Title: Ubiquitin-conjugating enzyme E2 C (I79_011685), Cricetulus griseus

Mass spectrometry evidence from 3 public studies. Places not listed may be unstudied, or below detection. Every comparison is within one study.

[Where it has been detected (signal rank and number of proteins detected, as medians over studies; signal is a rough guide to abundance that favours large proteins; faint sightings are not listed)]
  CHO-K1 cells | rank 1200 of 4200 (2 studies, 660 to 1800)
  CHO-K1GS cells | rank 2000 of 4700 (1 study)

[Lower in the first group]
  stationary phase (168 h) vs exponential growth phase (96 h) — non-antibody-producing CHO-K1GS cells grown in shake-flask culture — quantified only in Exponential (n=4)